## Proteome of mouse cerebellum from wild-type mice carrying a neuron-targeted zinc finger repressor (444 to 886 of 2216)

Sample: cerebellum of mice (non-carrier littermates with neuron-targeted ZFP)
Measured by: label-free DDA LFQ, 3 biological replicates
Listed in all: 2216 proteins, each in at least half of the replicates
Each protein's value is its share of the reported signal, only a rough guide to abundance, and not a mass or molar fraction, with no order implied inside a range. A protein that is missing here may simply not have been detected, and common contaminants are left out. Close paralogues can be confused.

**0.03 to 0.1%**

| gene name | protein name |
| --- | --- |
| Acadl | Long-chain specific acyl-CoA dehydrogenase, mitochondrial |
| Actr3 | Actin-related protein 3 |
| Ahcy | Adenosylhomocysteinase |
| Aldh1l1 | Cytosolic 10-formyltetrahydrofolate dehydrogenase |
| Aldh2 | Aldehyde dehydrogenase, mitochondrial |
| Amph | Amphiphysin |
| Ank1 | Ankyrin-1 |
| Apoo | MICOS complex subunit Mic26 |
| Asrgl1 | Isoaspartyl peptidase/L-asparaginase |
| Atp2b1 | Plasma membrane calcium-transporting ATPase 1 |
| Basp1 | Brain acid soluble protein 1 |
| Bcas1 | Breast carcinoma-amplified sequence 1 homolog |
| Bin1 | Myc box-dependent-interacting protein 1 |
| Bsg | Basigin |
| Cadps | Calcium-dependent secretion activator 1 |
| Camk4 | Calcium/calmodulin-dependent protein kinase type IV |
| Cap1 | Adenylyl cyclase-associated protein 1 |
| Cct3 | T-complex protein 1 subunit gamma |
| Cct8 | T-complex protein 1 subunit theta |
| Chchd3 | MICOS complex subunit Mic19 |
| Ckap5 | Cytoskeleton-associated protein 5 |
| Cyfip2 | Cytoplasmic FMR1-interacting protein 2 |
| Ddx5 | Probable ATP-dependent RNA helicase DDX5 |
| Dlg2 | Disks large homolog 2 |
| Dlst | Dihydrolipoyllysine-residue succinyltransferase component of 2-oxoglutarate dehydrogenase complex, mitochondrial |
| Dnm3 | Dynamin-3 |
| Dstn | Destrin |
| Eef1g | Elongation factor 1-gamma |
| Eif3d | Eukaryotic translation initiation factor 3 subunit D |
| Eif4a1 | Eukaryotic initiation factor 4A-I |
| Eif4a2 | Eukaryotic initiation factor 4A-II |
| Etfa | Electron transfer flavoprotein subunit alpha, mitochondrial |
| Etfb | Electron transfer flavoprotein subunit beta |
| Fabp3 | Fatty acid-binding protein, heart |
| Fau | Ubiquitin-like FUBI-ribosomal protein eS30 fusion protein |
| Gad2 | Glutamate decarboxylase 2 |
| Gng3 | Guanine nucleotide-binding protein G(I)/G(S)/G(O) subunit gamma-3 |
| Gpd2 | Glycerol-3-phosphate dehydrogenase, mitochondrial |
| Grid2 | Glutamate receptor ionotropic, delta-2 |
| Gsta4 | Glutathione S-transferase A4 |
| H1-3 | Histone H1.3 |
| H2ax | Histone H2AX |
| Hepacam | Hepatic and glial cell adhesion molecule |
| Hip1r | Huntingtin-interacting protein 1-related protein |
| Hnrnpd | Heterogeneous nuclear ribonucleoprotein D0 |
| Homer3 | Homer protein homolog 3 |
| Hpca | Neuron-specific calcium-binding protein hippocalcin |
| Hsp90b1 | Endoplasmin |
| Hspa12a | Heat shock 70 kDa protein 12A |
| Hspa5 | Endoplasmic reticulum chaperone BiP |
| Idh3g | Isocitrate dehydrogenase [NAD] subunit gamma 1, mitochondrial |
| Lin7a | Protein lin-7 homolog A |
| Lmnb2 | Lamin-B2 |
| Luc7l2 | Putative RNA-binding protein Luc7-like 2 |
| Macf1 | Microtubule-actin cross-linking factor 1, isoforms 1/2/3/4 |
| Map2 | Microtubule-associated protein 2 |
| Map4 | Microtubule-associated protein 4 |
| Mapk1 | Mitogen-activated protein kinase 1 |
| Matr3 | Matrin-3 |
| Mecp2 | Methyl-CpG-binding protein 2 |
| Mtch2 | Mitochondrial carrier homolog 2 |
| Myh10 | Myosin-10 |
| Ndufa12 | NADH dehydrogenase [ubiquinone] 1 alpha subcomplex subunit 12 |
| Ndufa2 | NADH dehydrogenase [ubiquinone] 1 alpha subcomplex subunit 2 |
| Ndufb1 | NADH dehydrogenase [ubiquinone] 1 beta subcomplex subunit 1 |
| Ndufb7 | NADH dehydrogenase [ubiquinone] 1 beta subcomplex subunit 7 |
| Ndufs3 | NADH dehydrogenase [ubiquinone] iron-sulfur protein 3, mitochondrial |
| Ndufs5 | NADH dehydrogenase [ubiquinone] iron-sulfur protein 5 |
| Ndufv2 | NADH dehydrogenase [ubiquinone] flavoprotein 2, mitochondrial |
| Nfasc | Neurofascin |
| Nme2 | Nucleoside diphosphate kinase B |
| Opa1 | Dynamin-like GTPase OPA1, mitochondrial |
| Pafah1b2 | Platelet-activating factor acetylhydrolase IB subunit alpha2 |
| Palm | Paralemmin-1 |
| Pals2 | Protein PALS2 |
| Pcbp2 | Poly(rC)-binding protein 2 |
| Pfkp | ATP-dependent 6-phosphofructokinase, platelet type |
| Pfn2 | Profilin-2 |
| Phb2 | Prohibitin-2 |
| Phyhip | Phytanoyl-CoA hydroxylase-interacting protein |
| Ppp3r1 | Calcineurin subunit B type 1 |
| Prdx3 | Thioredoxin-dependent peroxide reductase, mitochondrial |
| Prrt2 | Proline-rich transmembrane protein 2 |
| Psmd2 | 26S proteasome non-ATPase regulatory subunit 2 |
| Psmd5 | 26S proteasome non-ATPase regulatory subunit 5 |
| Pygm | Glycogen phosphorylase, muscle form |
| Qdpr | Dihydropteridine reductase |
| Rab2a | Ras-related protein Rab-2A |
| Rpl14 | Large ribosomal subunit protein eL14 |
| Rpl30 | Large ribosomal subunit protein eL30 |
| Rpl35a | Large ribosomal subunit protein eL33 |
| Rps11 | Small ribosomal subunit protein uS17 |
| Rtn3 | Reticulon-3 |
| Septin3 | Neuronal-specific septin-3 |
| Septin4 | Septin-4 |
| Serbp1 | SERPINE1 mRNA-binding protein 1 |
| Sfxn5 | Sideroflexin-5 |
| Sirpa | Tyrosine-protein phosphatase non-receptor type substrate 1 |
| Slc4a10 | Sodium-driven chloride bicarbonate exchanger |
| Snrpd2 | Small nuclear ribonucleoprotein Sm D2 |
| Srsf1 | Serine/arginine-rich splicing factor 1 |
| Stip1 | Stress-induced-phosphoprotein 1 |
| Tceal5 | Transcription elongation factor A protein-like 5 |
| Tppp | Tubulin polymerization-promoting protein |
| Ube2n | Ubiquitin-conjugating enzyme E2 N |
| Vapa | Vesicle-associated membrane protein-associated protein A |
| Vapb | Vesicle-associated membrane protein-associated protein B |
| Wdr37 | WD repeat-containing protein 37 |

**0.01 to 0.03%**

| gene name | description |
| --- | --- |
| Aak1 | AP2-associated protein kinase 1 |
| Acaca | Acetyl-CoA carboxylase 1 |
| Acat2 | Acetyl-CoA acetyltransferase, cytosolic |
| Acot11 | Acyl-coenzyme A thioesterase 11 |
| Acot13 | Acyl-coenzyme A thioesterase 13 |
| Actn1 | Alpha-actinin-1 |
| Actn4 | Alpha-actinin-4 |
| Actr2 | Actin-related protein 2 |
| Adam22 | Disintegrin and metalloproteinase domain-containing protein 22 |
| Adam23 | Disintegrin and metalloproteinase domain-containing protein 23 |
| Add2 | Beta-adducin |
| Add3 | Gamma-adducin |
| Adh5 | Alcohol dehydrogenase class-3 |
| Adk | Adenosine kinase |
| Ahcyl2 | Putative adenosylhomocysteinase 3 |
| Ahsa1 | Activator of 90 kDa heat shock protein ATPase homolog 1 |
| Aifm1 | Apoptosis-inducing factor 1, mitochondrial |
| Aifm3 | Apoptosis-inducing factor 3 |
| Ak1 | Adenylate kinase isoenzyme 1 |
| Ak4 | Adenylate kinase 4, mitochondrial |
| Akr1a1 | Aldo-keto reductase family 1 member A1 |
| Aldh6a1 | Methylmalonate-semialdehyde/malonate-semialdehyde dehydrogenase [acylating], mitochondrial |
| Aldh7a1 | Alpha-aminoadipic semialdehyde dehydrogenase |
| Ank3 | Ankyrin-3 |
| Ap2s1 | AP-2 complex subunit sigma |
| Ap3b2 | AP-3 complex subunit beta-2 |
| Ap3d1 | AP-3 complex subunit delta-1 |
| Api5 | Apoptosis inhibitor 5 |
| Apoa1 | Apolipoprotein A-I |
| Arf5 | ADP-ribosylation factor 5 |
| Arhgef33 | Rho guanine nucleotide exchange factor 33 |
| Arpc2 | Actin-related protein 2/3 complex subunit 2 |
| Arpc3 | Actin-related protein 2/3 complex subunit 3 |
| Arpc4 | Actin-related protein 2/3 complex subunit 4 |
| Atcay | Caytaxin |
| Atox1 | Copper transport protein ATOX1 |
| Atp1b3 | Sodium/potassium-transporting ATPase subunit beta-3 |
| Atp2a3 | Sarcoplasmic/endoplasmic reticulum calcium ATPase 3 |
| Atp6v1f | V-type proton ATPase subunit F |
| Auh | Methylglutaconyl-CoA hydratase, mitochondrial |
| Bcan | Brevican core protein |
| Bcap31 | B-cell receptor-associated protein 31 |
| Bdh1 | D-beta-hydroxybutyrate dehydrogenase, mitochondrial |
| Bpnt1 | 3'(2'),5'-bisphosphate nucleotidase 1 |
| Ca4 | Carbonic anhydrase 4 |
| Cacna1a | Voltage-dependent P/Q-type calcium channel subunit alpha-1A |
| Cacna2d2 | Voltage-dependent calcium channel subunit alpha-2/delta-2 |
| Cadm2 | Cell adhesion molecule 2 |
| Camk2g | Calcium/calmodulin-dependent protein kinase type II subunit gamma |
| Cap2 | Adenylyl cyclase-associated protein 2 |
| Cask | Peripheral plasma membrane protein CASK |
| Cbr1 | Carbonyl reductase [NADPH] 1 |
| Cbx3 | Chromobox protein homolog 3 |
| Cct2 | T-complex protein 1 subunit beta |
| Cct5 | T-complex protein 1 subunit epsilon |
| Cct6a | T-complex protein 1 subunit zeta |
| Cct7 | T-complex protein 1 subunit eta |
| Cdk5 | Cyclin-dependent kinase 5 |
| Clasp2 | CLIP-associating protein 2 |
| Clic4 | Chloride intracellular channel protein 4 |
| Cmas | N-acylneuraminate cytidylyltransferase |
| Cnrip1 | CB1 cannabinoid receptor-interacting protein 1 |
| Cntn2 | Contactin-2 |
| Cntnap1 | Contactin-associated protein 1 |
| Coro1a | Coronin-1A |
| Coro1b | Coronin-1B |
| Coro2b | Coronin-2B |
| Cox7a2l | Cytochrome c oxidase subunit 7A2-like, mitochondrial |
| Cplx1 | Complexin-1 |
| Cse1l | Exportin-2 |
| Csnk2a1 | Casein kinase II subunit alpha |
| Cstb | Cystatin-B |
| Ctbp1 | C-terminal-binding protein 1 |
| Ctcf | Transcriptional repressor CTCF |
| Ctnna2 | Catenin alpha-2 |
| Ctnnb1 | Catenin beta-1 |
| Ctsd | Cathepsin D |
| Cttn | Src substrate cortactin |
| Cyb5r3 | NADH-cytochrome b5 reductase 3 |
| Cyrib | CYFIP-related Rac1 interactor B |
| Dars1 | Aspartate--tRNA ligase, cytoplasmic |
| Dbnl | Drebrin-like protein |
| Dclk1 | Serine/threonine-protein kinase DCLK1 |
| Dctn1 | Dynactin subunit 1 |
| Dctn2 | Dynactin subunit 2 |
| Ddah2 | Putative hydrolase DDAH2 |
| Ddx39b | Spliceosome RNA helicase Ddx39b |
| Dgkz | Diacylglycerol kinase zeta |
| Dhx9 | ATP-dependent RNA helicase A |
| Dip2b | Disco-interacting protein 2 homolog B |
| Diras2 | GTP-binding protein Di-Ras2 |
| Dlg4 | Disks large homolog 4 |
| Dnajc5 | DnaJ homolog subfamily C member 5 |
| Dnajc6 | Auxilin |
| Dnpep | Aspartyl aminopeptidase |
| Dpp6 | A-type potassium channel modulatory protein DPP6 |
| Dpysl3 | Dihydropyrimidinase-related protein 3 |
| Dpysl4 | Dihydropyrimidinase-related protein 4 |
| Dpysl5 | Dihydropyrimidinase-related protein 5 |
| Dst | Dystonin |
| Dync1i1 | Cytoplasmic dynein 1 intermediate chain 1 |
| Dync1li1 | Cytoplasmic dynein 1 light intermediate chain 1 |
| Echs1 | Enoyl-CoA hydratase, mitochondrial |
| Eci1 | Enoyl-CoA delta isomerase 1, mitochondrial |
| Efhd2 | EF-hand domain-containing protein D2 |
| Ehd1 | EH domain-containing protein 1 |
| Eif4b | Eukaryotic translation initiation factor 4B |
| Eif4h | Eukaryotic translation initiation factor 4H |
| Elavl1 | ELAV-like protein 1 |
| Eloc | Elongin-C |
| Endod1 | Endonuclease domain-containing 1 protein |
| Epb41l1 | Band 4.1-like protein 1 |
| Epn1 | Epsin-1 |
| Erh | Enhancer of rudimentary homolog |
| Erp29 | Endoplasmic reticulum resident protein 29 |
| Etfdh | Electron transfer flavoprotein-ubiquinone oxidoreductase, mitochondrial |
| Fabp5 | Fatty acid-binding protein 5 |
| Fam162a | Protein FAM162A |
| Farp1 | FERM, ARHGEF and pleckstrin domain-containing protein 1 |
| Fasn | Fatty acid synthase |
| Fkbp4 | Peptidyl-prolyl cis-trans isomerase FKBP4 |
| Flywch1 | FLYWCH-type zinc finger-containing protein 1 |
| Fscn1 | Fascin |
| Fus | RNA-binding protein FUS |
| G6pdx | Glucose-6-phosphate 1-dehydrogenase X |
| Gabra1 | Gamma-aminobutyric acid receptor subunit alpha-1 |
| Gad1 | Glutamate decarboxylase 1 |
| Ganab | Neutral alpha-glucosidase AB |
| Gdap1 | Ganglioside-induced differentiation-associated protein 1 |
| Gdap1l1 | Ganglioside-induced differentiation-associated protein 1-like 1 |
| Gk | Glycerol kinase |
| Gltp | Glycolipid transfer protein |
| Gnai1 | Guanine nucleotide-binding protein G(i) subunit alpha-1 |
| Gnai2 | Guanine nucleotide-binding protein G(i) subunit alpha-2 |
| Gnb4 | Guanine nucleotide-binding protein subunit beta-4 |
| Gng12 | Guanine nucleotide-binding protein G(I)/G(S)/G(O) subunit gamma-12 |
| Gng2 | Guanine nucleotide-binding protein G(I)/G(S)/G(O) subunit gamma-2 |
| Gpd1l | Glycerol-3-phosphate dehydrogenase 1-like protein |
| Gphn | Gephyrin |
| Gpm6b | Neuronal membrane glycoprotein M6-b |
| Gpr37l1 | G-protein coupled receptor 37-like 1 |
| Gprc5b | G-protein coupled receptor family C group 5 member B |
| Grb2 | Growth factor receptor-bound protein 2 |
| Gria2 | Glutamate receptor 2 |
| Gripap1 | GRIP1-associated protein 1 |
| Grm1 | Metabotropic glutamate receptor 1 |
| Gsk3b | Glycogen synthase kinase-3 beta |
| Gsn | Gelsolin |
| Gsr | Glutathione reductase, mitochondrial |
| Gstm5 | Glutathione S-transferase Mu 5 |
| Hadha | Trifunctional enzyme subunit alpha, mitochondrial |
| Hadhb | Trifunctional enzyme subunit beta, mitochondrial |
| Hagh | Hydroxyacylglutathione hydrolase, mitochondrial |
| Hapln1 | Hyaluronan and proteoglycan link protein 1 |
| Hdgf | Hepatoma-derived growth factor |
| Hdgfl3 | Hepatoma-derived growth factor-related protein 3 |
| Hdhd2 | Haloacid dehalogenase-like hydrolase domain-containing protein 2 |
| Hmga1 | High mobility group protein HMG-I/HMG-Y |
| Hnrnph2 | Heterogeneous nuclear ribonucleoprotein H2 |
| Hnrnpm | Heterogeneous nuclear ribonucleoprotein M |
| Hp1bp3 | Heterochromatin protein 1-binding protein 3 |
| Hras | GTPase HRas |
| Idh2 | Isocitrate dehydrogenase [NADP], mitochondrial |
| Ilf2 | Interleukin enhancer-binding factor 2 |
| Impa1 | Inositol monophosphatase 1 |
| Inpp4a | Inositol polyphosphate-4-phosphatase type I A |
| Iqsec1 | IQ motif and SEC7 domain-containing protein 1 |
| Isoc2a | Isochorismatase domain-containing protein 2A |
| Ivd | Isovaleryl-CoA dehydrogenase, mitochondrial |
| Kcnab2 | Voltage-gated potassium channel subunit beta-2 |
| Kctd12 | BTB/POZ domain-containing protein KCTD12 |
| Kgd4 | Alpha-ketoglutarate dehydrogenase component 4 |
| Kif5c | Kinesin heavy chain isoform 5C |
| Kpnb1 | Importin subunit beta-1 |
| Lancl2 | LanC-like protein 2 |
| Letm1 | Mitochondrial proton/calcium exchanger protein |
| Lmna | Prelamin-A/C |
| Lrrc59 | Leucine-rich repeat-containing protein 59 |
| Lta4h | Leukotriene A-4 hydrolase |
| Lxn | Latexin |
| Mapre3 | Microtubule-associated protein RP/EB family member 3 |
| Mcu | Calcium uniporter protein, mitochondrial |
| Me3 | NADP-dependent malic enzyme, mitochondrial |
| Mobp | Myelin-associated oligodendrocyte basic protein |
| Mpp3 | MAGUK p55 subfamily member 3 |
| Mrpl2 | Large ribosomal subunit protein uL2m |
| Msn | Moesin |
| Mthfd1 | C-1-tetrahydrofolate synthase, cytoplasmic |
| Mtx2 | Metaxin-2 |
| Myef2 | Myelin expression factor 2 |
| Myh9 | Myosin-9 |
| Myl6 | Myosin light polypeptide 6 |
| Napa | Alpha-soluble NSF attachment protein |
| Nars1 | Asparagine--tRNA ligase, cytoplasmic |
| Naxe | NAD(P)H-hydrate epimerase |
| Ncald | Neurocalcin-delta |
| Ncdn | Neurochondrin |
| Nckap1 | Nck-associated protein 1 |
| Nckipsd | NCK-interacting protein with SH3 domain |
| Ndrg3 | Protein NDRG3 |
| Ndrg4 | Protein NDRG4 |
| Ndufa13 | NADH dehydrogenase [ubiquinone] 1 alpha subcomplex subunit 13 |
| Ndufa5 | NADH dehydrogenase [ubiquinone] 1 alpha subcomplex subunit 5 |
| Ndufa6 | NADH dehydrogenase [ubiquinone] 1 alpha subcomplex subunit 6 |
| Ndufa7 | NADH dehydrogenase [ubiquinone] 1 alpha subcomplex subunit 7 |
| Ndufab1 | Acyl carrier protein, mitochondrial |
| Ndufb6 | NADH dehydrogenase [ubiquinone] 1 beta subcomplex subunit 6 |
| Ndufb9 | NADH dehydrogenase [ubiquinone] 1 beta subcomplex subunit 9 |
| Ndufs4 | NADH dehydrogenase [ubiquinone] iron-sulfur protein 4, mitochondrial |
| Ndufs7 | NADH dehydrogenase [ubiquinone] iron-sulfur protein 7, mitochondrial |
| Ndufv3 | NADH dehydrogenase [ubiquinone] flavoprotein 3, mitochondrial |
| Necap1 | Adaptin ear-binding coat-associated protein 1 |
| Negr1 | Neuronal growth regulator 1 |
| Nipsnap1 | Protein NipSnap homolog 1 |
| Nono | Non-POU domain-containing octamer-binding protein |
| Npepps | Puromycin-sensitive aminopeptidase |
| Nsfl1c | NSFL1 cofactor p47 |
| Otub1 | Ubiquitin thioesterase OTUB1 |
| Oxr1 | Oxidation resistance protein 1 |
| P4hb | Protein disulfide-isomerase |
| Pabpc1 | Polyadenylate-binding protein 1 |
| Pafah1b1 | Platelet-activating factor acetylhydrolase IB subunit beta |
| Pak1 | Serine/threonine-protein kinase PAK 1 |
| Pc | Pyruvate carboxylase, mitochondrial |
| Pclo | Protein piccolo |
| Pcmt1 | Protein-L-isoaspartate(D-aspartate) O-methyltransferase |
| Pdhx | Pyruvate dehydrogenase protein X component, mitochondrial |
| Pdxp | Chronophin |
| Pea15 | Astrocytic phosphoprotein PEA-15 |
| Pfn1 | Profilin-1 |
| Pgrmc1 | Membrane-associated progesterone receptor component 1 |
| Phgdh | D-3-phosphoglycerate dehydrogenase |
| Pi4ka | Phosphatidylinositol 4-kinase alpha |
| Picalm | Phosphatidylinositol-binding clathrin assembly protein |
| Pip5k1c | Phosphatidylinositol 4-phosphate 5-kinase type-1 gamma |
| Plec | Plectin |
| Ppib | Peptidyl-prolyl cis-trans isomerase B |
| Ppid | Peptidyl-prolyl cis-trans isomerase D |
| Ppme1 | Protein phosphatase methylesterase 1 |
| Ppp1ca | Serine/threonine-protein phosphatase PP1-alpha catalytic subunit |
| Ppp1cb | Serine/threonine-protein phosphatase PP1-beta catalytic subunit |
| Ppp1cc | Serine/threonine-protein phosphatase PP1-gamma catalytic subunit |
| Prep | Prolyl endopeptidase |
| Prkacb | cAMP-dependent protein kinase catalytic subunit beta |
| Prkcb | Protein kinase C beta type |
| Prkce | Protein kinase C epsilon type |
| Prxl2a | Peroxiredoxin-like 2A |
| Psap | Prosaposin |
| Psip1 | PC4 and SFRS1-interacting protein |
| Psma1 | Proteasome subunit alpha type-1 |
| Psma7 | Proteasome subunit alpha type-7 |
| Psmb1 | Proteasome subunit beta type-1 |
| Psmb6 | Proteasome subunit beta type-6 |
| Psmc6 | 26S proteasome regulatory subunit 10B |
| Ptpa | Serine/threonine-protein phosphatase 2A activator |
| Ptprz1 | Receptor-type tyrosine-protein phosphatase zeta |
| Rab14 | Ras-related protein Rab-14 |
| Rab1b | Ras-related protein Rab-1B |
| Rab35 | Ras-related protein Rab-35 |
| Rab3c | Ras-related protein Rab-3C |
| Rab7a | Ras-related protein Rab-7a |
| Rack1 | Small ribosomal subunit protein RACK1 |
| Rala | Ras-related protein Ral-A |
| Rbm3 | RNA-binding protein 3 |
| Rbmxl1 | RNA binding motif protein, X-linked-like-1 |
| Rhob | Rho-related GTP-binding protein RhoB |
| Rhog | Rho-related GTP-binding protein RhoG |
| Rims1 | Regulating synaptic membrane exocytosis protein 1 |
| Rpl10a | Large ribosomal subunit protein uL1 |
| Rpl22l1 | Ribosomal protein eL22-like 1 |
| Rpl23 | Large ribosomal subunit protein uL14 |
| Rpl9 | Large ribosomal subunit protein uL6 |
| Rplp0 | Large ribosomal subunit protein uL10 |
| Rplp2 | Large ribosomal subunit protein P2 |
| Rps10 | Small ribosomal subunit protein eS10 |
| Rps12 | Small ribosomal subunit protein eS12 |
| Rps20 | Small ribosomal subunit protein uS10 |
| Rps3 | Small ribosomal subunit protein uS3 |
| Rpsa | Small ribosomal subunit protein uS2 |
| Rufy3 | Protein RUFY3 |
| Sacm1l | Phosphatidylinositol-3-phosphatase SAC1 |
| Sars1 | Serine--tRNA ligase, cytoplasmic |
| Scamp1 | Secretory carrier-associated membrane protein 1 |
| Scamp5 | Secretory carrier-associated membrane protein 5 |
| Sccpdh | Saccharopine dehydrogenase-like oxidoreductase |
| Sdhc | Succinate dehydrogenase cytochrome b560 subunit, mitochondrial |
| Sec23a | Protein transport protein Sec23A |
| Sec31a | Protein transport protein Sec31A |
| Septin6 | Septin-6 |
| Sfxn3 | Sideroflexin-3 |
| Sh3glb2 | Endophilin-B2 |
| Shank1 | SH3 and multiple ankyrin repeat domains protein 1 |
| Skp1 | S-phase kinase-associated protein 1 |
| Slc2a3 | Solute carrier family 2, facilitated glucose transporter member 3 |
| Slc32a1 | Vesicular inhibitory amino acid transporter |
| Slc6a1 | Sodium- and chloride-dependent GABA transporter 1 |
| Slc8a2 | Sodium/calcium exchanger 2 |
| Smap1 | Stromal membrane-associated protein 1 |
| Snrpd1 | Small nuclear ribonucleoprotein Sm D1 |
| Sod1 | Superoxide dismutase [Cu-Zn] |
| Spr | Sepiapterin reductase |
| Sptb | Spectrin beta chain, erythrocytic |
| Srsf2 | Serine/arginine-rich splicing factor 2 |
| St13 | Hsc70-interacting protein |
| Stmn1 | Stathmin |
| Sumo2 | Small ubiquitin-related modifier 2 |
| Syncrip | Heterogeneous nuclear ribonucleoprotein Q |
| Syngr1 | Synaptogyrin-1 |
| Tardbp | TAR DNA-binding protein 43 |
| Tcp1 | T-complex protein 1 subunit alpha |
| Tecr | Very-long-chain enoyl-CoA reductase |
| Tf | Serotransferrin |
| Tfam | Transcription factor A, mitochondrial |
| Tmpo | Lamina-associated polypeptide 2, isoforms beta/delta/epsilon/gamma |
| Tmsb4x | Thymosin beta-4 |
| Tom1l2 | TOM1-like protein 2 |
| Tomm70 | Mitochondrial import receptor subunit TOM70 |
| Tpm1 | Tropomyosin alpha-1 chain |
| Tppp3 | Tubulin polymerization-promoting protein family member 3 |
| Tpt1 | Translationally-controlled tumor protein |
| Tra2b | Transformer-2 protein homolog beta |
| Trim2 | Tripartite motif-containing protein 2 |
| Tst | Thiosulfate sulfurtransferase |
| Tuba8 | Tubulin alpha-8 chain |
| Ube2l3 | Ubiquitin-conjugating enzyme E2 L3 |
| Ube2v2 | Ubiquitin-conjugating enzyme E2 variant 2 |
| Ugp2 | UTP--glucose-1-phosphate uridylyltransferase |
| Uqcr10 | Cytochrome b-c1 complex subunit 9 |
| Vamp1 | Vesicle-associated membrane protein 1 |
| Vamp2 | Vesicle-associated membrane protein 2 |
| Vat1 | Synaptic vesicle membrane protein VAT-1 homolog |
| Vat1l | Synaptic vesicle membrane protein VAT-1 homolog-like |
| Vcan | Versican core protein |
| Wdr7 | WD repeat-containing protein 7 |
| Znf512 | Zinc finger protein 512 |